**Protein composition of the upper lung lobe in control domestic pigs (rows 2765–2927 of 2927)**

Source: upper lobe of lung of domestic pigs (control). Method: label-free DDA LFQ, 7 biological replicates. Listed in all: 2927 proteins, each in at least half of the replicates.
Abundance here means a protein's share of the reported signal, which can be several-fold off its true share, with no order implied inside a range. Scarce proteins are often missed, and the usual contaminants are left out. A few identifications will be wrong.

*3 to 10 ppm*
{"gene": "ACP6", "protein_id": "XP_020945611.1", "description": "lysophosphatidic acid phosphatase type 6"}
{"gene": "ACSS3", "protein_id": "XP_003481811.2", "description": "acyl-CoA synthetase short-chain family member 3, mitochondrial isoform X1"}
{"gene": "ADA2", "protein_id": "P58780", "description": "Adenosine deaminase 2"}
{"gene": "ADPGK", "protein_id": "XP_020954759.1", "description": "ADP-dependent glucokinase isoform X2"}
{"gene": "ADRM1", "protein_id": "XP_020933879.1", "description": "proteasomal ubiquitin receptor ADRM1 isoform X2"}
{"gene": "AIDA", "protein_id": "XP_003130561.3", "description": "axin interactor, dorsalization-associated protein isoform X1"}
{"gene": "AKT1", "protein_id": "XP_020937160.1", "description": "RAC-alpha serine/threonine-protein kinase isoform X2"}
{"gene": "ALDH1B1", "protein_id": "XP_003353634.1", "description": "aldehyde dehydrogenase X, mitochondrial"}
{"gene": "ANKS1A", "protein_id": "XP_020953883.1", "description": "ankyrin repeat and SAM domain-containing protein 1A isoform X11"}
{"gene": "ATL2", "protein_id": "XP_020943272.1", "description": "atlastin-2 isoform X7"}
{"gene": "CAMK1", "protein_id": "NP_001177124.2", "description": "calcium/calmodulin-dependent protein kinase type 1"}
{"gene": "CDIPT", "protein_id": "XP_020941289.1", "description": "CDP-diacylglycerol--inositol 3-phosphatidyltransferase isoform X2"}
{"gene": "CFDP1", "protein_id": "XP_020949434.1", "description": "craniofacial development protein 1"}
{"gene": "CHMP7", "protein_id": "XP_020929772.1", "description": "charged multivesicular body protein 7"}
{"gene": "CKMT1", "protein_id": "Q29577", "description": "Creatine kinase U-type, mitochondrial"}
{"gene": "CLPP", "protein_id": "XP_003480866.3", "description": "ATP-dependent Clp protease proteolytic subunit, mitochondrial"}
{"gene": "COMTD1", "protein_id": "XP_020928809.1", "description": "catechol O-methyltransferase domain-containing protein 1"}
{"gene": "COX4I2", "protein_id": "XP_020933502.1", "description": "cytochrome c oxidase subunit 4 isoform 2, mitochondrial isoform X3"}
{"gene": "CPOX", "protein_id": "NP_001230773.1", "description": "oxygen-dependent coproporphyrinogen-III oxidase, mitochondrial"}
{"gene": "CSNK2A2", "protein_id": "XP_020949608.1", "description": "casein kinase II subunit alpha isoform X1"}
{"gene": "CUX1", "protein_id": "XP_020941928.1", "description": "protein CASP isoform X5"}
{"gene": "CYP2S1", "protein_id": "XP_020950073.1", "description": "cytochrome P450 2S1"}
{"gene": "DNM1", "protein_id": "XP_020925227.1", "description": "dynamin-1 isoform X10"}
{"gene": "DPYD", "protein_id": "Q28943", "description": "Dihydropyrimidine dehydrogenase [NADP(+)]"}
{"gene": "EFL1", "protein_id": "XP_020954529.1", "description": "elongation factor-like GTPase 1"}
{"gene": "EFR3A", "protein_id": "XP_020944561.1", "description": "protein EFR3 homolog A isoform X4"}
{"gene": "EIF1B", "protein_id": "P61220", "description": "Eukaryotic translation initiation factor 1b"}
{"gene": "EIF2B3", "protein_id": "XP_020952417.1", "description": "translation initiation factor eIF-2B subunit gamma isoform X2"}
{"gene": "ELAC2", "protein_id": "NP_001230145.1", "description": "zinc phosphodiesterase ELAC protein 2"}
{"gene": "ENO2", "protein_id": "XP_005652652.1", "description": "gamma-enolase isoform X1"}
{"gene": "ENY2", "protein_id": "NP_001230382.1", "description": "transcription and mRNA export factor ENY2 isoform 1"}
{"gene": "ERMP1", "protein_id": "XP_001924252.1", "description": "endoplasmic reticulum metallopeptidase 1 isoform X1"}
{"gene": "FAF1", "protein_id": "XP_020953476.1", "description": "FAS-associated factor 1 isoform X2"}
{"gene": "FAM3C", "protein_id": "XP_003134785.1", "description": "protein FAM3C"}
{"gene": "FUCA1", "protein_id": "NP_001302557.1", "description": "tissue alpha-L-fucosidase precursor"}
{"gene": "GAMT", "protein_id": "XP_003354023.1", "description": "guanidinoacetate N-methyltransferase isoform X9"}
{"gene": "GBF1", "protein_id": "XP_003483597.2", "description": "Golgi-specific brefeldin A-resistance guanine nucleotide exchange factor 1"}
{"gene": "GCSH", "protein_id": "XP_020952711.1", "description": "glycine cleavage system H protein, mitochondrial"}
{"gene": "GIGYF2", "protein_id": "XP_020931291.1", "description": "GRB10-interacting GYF protein 2 isoform X3"}
{"gene": "GRK2", "protein_id": "XP_020934219.1", "description": "beta-adrenergic receptor kinase 1 isoform X4"}
{"gene": "GTF2B", "protein_id": "XP_001929441.3", "description": "transcription initiation factor IIB"}
{"gene": "GUCY1A2", "protein_id": "XP_003130141.3", "description": "guanylate cyclase soluble subunit alpha-2"}
{"gene": "HCK", "protein_id": "XP_020933804.1", "description": "tyrosine-protein kinase HCK isoform X2"}
{"gene": "HDAC10", "protein_id": "XP_020946999.1", "description": "histone deacetylase 10 isoform X9"}
{"gene": "HIKESHI", "protein_id": "XP_013834687.1", "description": "protein Hikeshi"}
{"gene": "HNRNPLL", "protein_id": "XP_020943267.1", "description": "heterogeneous nuclear ribonucleoprotein L-like isoform X3"}
{"gene": "IGFALS", "protein_id": "NP_001041651.1", "description": "insulin-like growth factor-binding protein complex acid labile subunit precursor"}
{"gene": "ITGAD", "protein_id": "XP_020942046.1", "description": "integrin alpha-D"}
{"gene": "ITM2B", "protein_id": "Q52N47", "description": "Integral membrane protein 2B"}
{"gene": "ITPR1", "protein_id": "XP_020924942.1", "description": "inositol 1,4,5-trisphosphate receptor type 1 isoform X7"}
{"gene": "ITPR2", "protein_id": "XP_020948578.1", "description": "inositol 1,4,5-trisphosphate receptor type 2 isoform X1"}
{"gene": "LOC100739365", "protein_id": "XP_013849177.1", "description": "protein NipSnap homolog 3A-like isoform X2"}
{"gene": "LRRC40", "protein_id": "XP_003127976.1", "description": "leucine-rich repeat-containing protein 40"}
{"gene": "MAB21L4", "protein_id": "XP_020931374.1", "description": "uncharacterized protein C2orf54 homolog"}
{"gene": "MAP7D1", "protein_id": "XP_013854609.1", "description": "MAP7 domain-containing protein 1 isoform X6"}
{"gene": "METAP1", "protein_id": "XP_003129361.1", "description": "methionine aminopeptidase 1"}
{"gene": "MON2", "protein_id": "XP_020947585.1", "description": "protein MON2 homolog isoform X4"}
{"gene": "MOSPD2", "protein_id": "XP_013841355.1", "description": "motile sperm domain-containing protein 2 isoform X2"}
{"gene": "MRE11", "protein_id": "XP_003129836.2", "description": "double-strand break repair protein MRE11"}
{"gene": "MSH2", "protein_id": "NP_001182286.1", "description": "DNA mismatch repair protein Msh2"}
{"gene": "MT-ND4", "protein_id": "O79881", "description": "NADH-ubiquinone oxidoreductase chain 4"}
{"gene": "MVD", "protein_id": "XP_020949325.1", "description": "diphosphomevalonate decarboxylase"}
{"gene": "NAA50", "protein_id": "XP_005670258.1", "description": "N-alpha-acetyltransferase 50 isoform X1"}
{"gene": "NEDD4", "protein_id": "XP_020950547.1", "description": "E3 ubiquitin-protein ligase NEDD4 isoform X3"}
{"gene": "NGLY1", "protein_id": "XP_020927097.1", "description": "peptide-N(4)-(N-acetyl-beta-glucosaminyl)asparagine amidase isoform X3"}
{"gene": "NIT1", "protein_id": "XP_005663231.1", "description": "nitrilase homolog 1 isoform X3"}
{"gene": "NLN", "protein_id": "Q02038", "description": "Neurolysin, mitochondrial"}
{"gene": "NPEPL1", "protein_id": "NP_001116620.1", "description": "probable aminopeptidase NPEPL1"}
{"gene": "NRP1", "protein_id": "XP_020920636.1", "description": "neuropilin-1 isoform X4"}
{"gene": "NSDHL", "protein_id": "XP_005674023.1", "description": "sterol-4-alpha-carboxylate 3-dehydrogenase, decarboxylating isoform X1"}
{"gene": "NTAN1", "protein_id": "Q28955", "description": "Protein N-terminal asparagine amidohydrolase"}
{"gene": "OS9", "protein_id": "XP_020947548.1", "description": "protein OS-9"}
{"gene": "P4HA2", "protein_id": "XP_020941099.1", "description": "prolyl 4-hydroxylase subunit alpha-2 isoform X2"}
{"gene": "PBX1", "protein_id": "XP_005655431.1", "description": "pre-B-cell leukemia transcription factor 1 isoform X3"}
{"gene": "PCCB", "protein_id": "P79384", "description": "Propionyl-CoA carboxylase beta chain, mitochondrial"}
{"gene": "PCTP", "protein_id": "XP_020922915.1", "description": "phosphatidylcholine transfer protein isoform X2"}
{"gene": "PIK3R1", "protein_id": "XP_020932507.1", "description": "phosphatidylinositol 3-kinase regulatory subunit alpha isoform X1"}
{"gene": "PPP1R18", "protein_id": "Q767M0", "description": "Phostensin"}
{"gene": "PREB", "protein_id": "XP_003125345.1", "description": "prolactin regulatory element-binding protein"}
{"gene": "PRKCA", "protein_id": "XP_020922399.1", "description": "protein kinase C alpha type"}
{"gene": "PRUNE1", "protein_id": "XP_013852639.1", "description": "protein prune homolog isoform X3"}
{"gene": "PTGES2", "protein_id": "XP_001927971.1", "description": "prostaglandin E synthase 2"}
{"gene": "PTRH2", "protein_id": "XP_005669059.1", "description": "peptidyl-tRNA hydrolase 2, mitochondrial"}
{"gene": "PTRHD1", "protein_id": "XP_003125380.1", "description": "putative peptidyl-tRNA hydrolase PTRHD1"}
{"gene": "RABEP1", "protein_id": "XP_020923395.1", "description": "rab GTPase-binding effector protein 1 isoform X7"}
{"gene": "RECK", "protein_id": "XP_013849109.1", "description": "reversion-inducing cysteine-rich protein with Kazal motifs isoform X2"}
{"gene": "RNASE4", "protein_id": "P15468", "description": "Ribonuclease 4"}
{"gene": "RPS29", "protein_id": "XP_020956976.1", "description": "40S ribosomal protein S29 isoform X2"}
{"gene": "RRAS2", "protein_id": "XP_020938962.1", "description": "ras-related protein R-Ras2 isoform X3"}
{"gene": "SCRN3", "protein_id": "XP_020930641.1", "description": "secernin-3 isoform X3"}
{"gene": "SDHD", "protein_id": "A5GZW8", "description": "Succinate dehydrogenase [ubiquinone] cytochrome b small subunit, mitochondrial"}
{"gene": "SELENOF", "protein_id": "A1Z623", "description": "Selenoprotein F"}
{"gene": "SERPINA7", "protein_id": "Q9TT35", "description": "Thyroxine-binding globulin"}
{"gene": "SERPINE1", "protein_id": "P79335", "description": "Plasminogen activator inhibitor 1"}
{"gene": "SH3BGRL2", "protein_id": "XP_020947786.1", "description": "SH3 domain-binding glutamic acid-rich-like protein 2 isoform X2"}
{"gene": "SMCHD1", "protein_id": "XP_020951796.1", "description": "structural maintenance of chromosomes flexible hinge domain-containing protein 1 isoform X1"}
{"gene": "SNAPIN", "protein_id": "NP_001230415.1", "description": "SNARE-associated protein Snapin"}
{"gene": "SNX8", "protein_id": "XP_020941645.1", "description": "sorting nexin-8 isoform X2"}
{"gene": "SREK1", "protein_id": "XP_020932689.1", "description": "splicing regulatory glutamine/lysine-rich protein 1 isoform X4"}
{"gene": "SUN1", "protein_id": "XP_020941598.1", "description": "SUN domain-containing protein 1"}
{"gene": "TBC1D5", "protein_id": "XP_020925344.1", "description": "TBC1 domain family member 5 isoform X2"}
{"gene": "TERF2IP", "protein_id": "XP_003126905.1", "description": "telomeric repeat-binding factor 2-interacting protein 1"}
{"gene": "TFCP2", "protein_id": "XP_020937372.1", "description": "alpha-globin transcription factor CP2 isoform X3"}
{"gene": "THOC2", "protein_id": "XP_020936129.1", "description": "THO complex subunit 2 isoform X8"}
{"gene": "TIA1", "protein_id": "XP_020943061.1", "description": "nucleolysin TIA-1 isoform X5"}
{"gene": "TMLHE", "protein_id": "XP_020936109.1", "description": "trimethyllysine dioxygenase, mitochondrial isoform X1"}
{"gene": "TMOD2", "protein_id": "XP_001925711.1", "description": "tropomodulin-2 isoform X1"}
{"gene": "TNFAIP8", "protein_id": "XP_020935235.1", "description": "tumor necrosis factor alpha-induced protein 8 isoform X5"}
{"gene": "TRADD", "protein_id": "XP_020949710.1", "description": "tumor necrosis factor receptor type 1-associated DEATH domain protein"}
{"gene": "TRNT1", "protein_id": "XP_020924932.1", "description": "CCA tRNA nucleotidyltransferase 1, mitochondrial"}
{"gene": "UBE2O", "protein_id": "XP_020922246.1", "description": "(E3-independent) E2 ubiquitin-conjugating enzyme isoform X2"}
{"gene": "UBE4A", "protein_id": "NP_001231801.1", "description": "ubiquitin conjugation factor E4 A"}
{"gene": "UBLCP1", "protein_id": "XP_003134148.1", "description": "ubiquitin-like domain-containing CTD phosphatase 1 isoform X1"}
{"gene": "VPS33A", "protein_id": "NP_001092074.1", "description": "vacuolar protein sorting-associated protein 33A"}
{"gene": "WBP2", "protein_id": "XP_003131239.2", "description": "WW domain-binding protein 2"}
{"gene": "WDFY4", "protein_id": "XP_020928683.1", "description": "WD repeat- and FYVE domain-containing protein 4"}
{"gene": "WNK1", "protein_id": "XP_013853338.2", "description": "serine/threonine-protein kinase WNK1"}
{"gene": "YLPM1", "protein_id": "XP_001924746.3", "description": "YLP motif-containing protein 1"}
{"gene": "ZC3HC1", "protein_id": "XP_020934387.1", "description": "nuclear-interacting partner of ALK isoform X2"}
{"gene": "ZMYND10", "protein_id": "XP_020924481.1", "description": "zinc finger MYND domain-containing protein 10"}

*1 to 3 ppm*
{"symbol": "AGFG2", "accession": "XP_005661967.1", "protein_name": "arf-GAP domain and FG repeat-containing protein 2 isoform X1"}
{"symbol": "AKT1S1", "accession": "XP_020950426.1", "protein_name": "proline-rich AKT1 substrate 1 isoform X3"}
{"symbol": "APP", "accession": "P79307", "protein_name": "Amyloid-beta precursor protein"}
{"symbol": "ARAF", "accession": "O19004", "protein_name": "Serine/threonine-protein kinase A-Raf"}
{"symbol": "ASH2L", "accession": "NP_001230497.1", "protein_name": "set1/Ash2 histone methyltransferase complex subunit ASH2"}
{"symbol": "ATG7", "accession": "XP_013837430.1", "protein_name": "ubiquitin-like modifier-activating enzyme ATG7 isoform X1"}
{"symbol": "BTD", "accession": "XP_020926998.1", "protein_name": "biotinidase isoform X1"}
{"symbol": "C1H15orf48", "accession": "XP_003353424.1", "protein_name": "normal mucosa of esophagus-specific gene 1 protein"}
{"symbol": "CASP10", "accession": "XP_020930185.1", "protein_name": "caspase-10 isoform X1"}
{"symbol": "CHKB", "accession": "NP_001193289.1", "protein_name": "choline/ethanolamine kinase"}
{"symbol": "COASY", "accession": "Q8MIR4", "protein_name": "Bifunctional coenzyme A synthase"}
{"symbol": "COMMD10", "accession": "NP_001254769.1", "protein_name": "COMM domain-containing protein 10"}
{"symbol": "CPSF3", "accession": "XP_003354974.1", "protein_name": "cleavage and polyadenylation specificity factor subunit 3 isoform X1"}
{"symbol": "CUL4A", "accession": "XP_003131149.1", "protein_name": "cullin-4A"}
{"symbol": "DENR", "accession": "XP_001928883.1", "protein_name": "density-regulated protein"}
{"symbol": "DNAJC10", "accession": "XP_020931973.1", "protein_name": "dnaJ homolog subfamily C member 10"}
{"symbol": "DOCK7", "accession": "XP_020952210.1", "protein_name": "dedicator of cytokinesis protein 7 isoform X8"}
{"symbol": "FBXO7", "accession": "NP_001165222.1", "protein_name": "F-box only protein 7"}
{"symbol": "FTO", "accession": "NP_001106162.1", "protein_name": "alpha-ketoglutarate-dependent dioxygenase FTO"}
{"symbol": "GGA3", "accession": "XP_020922312.1", "protein_name": "ADP-ribosylation factor-binding protein GGA3"}
{"symbol": "HSPA12A", "accession": "XP_013839241.2", "protein_name": "heat shock 70 kDa protein 12A isoform X5"}
{"symbol": "JAK1", "accession": "NP_999279.1", "protein_name": "tyrosine-protein kinase JAK1"}
{"symbol": "KCNAB2", "accession": "XP_020950904.1", "protein_name": "voltage-gated potassium channel subunit beta-2 isoform X4"}
{"symbol": "KDM3B", "accession": "XP_003480965.2", "protein_name": "lysine-specific demethylase 3B"}
{"symbol": "LAGE3", "accession": "XP_003360562.2", "protein_name": "EKC/KEOPS complex subunit LAGE3"}
{"symbol": "MEIS1", "accession": "XP_020943096.1", "protein_name": "homeobox protein Meis1 isoform X1"}
{"symbol": "MSI2", "accession": "XP_020921836.1", "protein_name": "RNA-binding protein Musashi homolog 2 isoform X11"}
{"symbol": "NECAP1", "accession": "XP_020948055.1", "protein_name": "adaptin ear-binding coat-associated protein 1 isoform X2"}
{"symbol": "OGA", "accession": "XP_003483596.1", "protein_name": "protein O-GlcNAcase isoform X1"}
{"symbol": "PADI2", "accession": "XP_003356214.1", "protein_name": "protein-arginine deiminase type-2 isoform X2"}
{"symbol": "PGPEP1", "accession": "XP_020939182.1", "protein_name": "pyroglutamyl-peptidase 1 isoform X2"}
{"symbol": "RALGAPB", "accession": "XP_020933798.1", "protein_name": "ral GTPase-activating protein subunit beta isoform X7"}
{"symbol": "RP2", "accession": "XP_003360330.1", "protein_name": "protein XRP2"}
{"symbol": "SCAF8", "accession": "XP_020927706.1", "protein_name": "protein SCAF8 isoform X8"}
{"symbol": "SCOC", "accession": "XP_003357065.1", "protein_name": "short coiled-coil protein"}
{"symbol": "STARD5", "accession": "XP_003128497.1", "protein_name": "stAR-related lipid transfer protein 5"}
{"symbol": "SURF1", "accession": "XP_020926783.1", "protein_name": "surfeit locus protein 1 isoform X3"}
{"symbol": "TCOF1", "accession": "XP_020940681.1", "protein_name": "treacle protein"}
{"symbol": "TEK", "accession": "XP_020918347.1", "protein_name": "angiopoietin-1 receptor isoform X7"}
{"symbol": "TNPO2", "accession": "XP_020939388.1", "protein_name": "transportin-2 isoform X4"}
{"symbol": "UBXN4", "accession": "XP_005654217.2", "protein_name": "UBX domain-containing protein 4 isoform X1"}
{"symbol": "UFSP2", "accession": "XP_005671778.2", "protein_name": "ufm1-specific protease 2"}
{"symbol": "WTAP", "accession": "XP_005659171.1", "protein_name": "pre-mRNA-splicing regulator WTAP isoform X1"}